Macaca fascicularis PSIP1 (PC4 and SFRS1 interacting protein 1) [G7PSB8]

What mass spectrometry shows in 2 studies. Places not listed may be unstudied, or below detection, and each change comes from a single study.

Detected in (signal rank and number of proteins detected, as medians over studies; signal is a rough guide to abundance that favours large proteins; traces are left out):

  cerebral cortex — no. 1600 of 5300 (1 study)
  spinal cord — no. 3000 of 5200 (1 study)

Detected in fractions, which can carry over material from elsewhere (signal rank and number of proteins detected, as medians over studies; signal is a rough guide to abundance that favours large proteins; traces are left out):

  cerebral cortex, synaptosomes — no. 1300 of 7900 (1 study)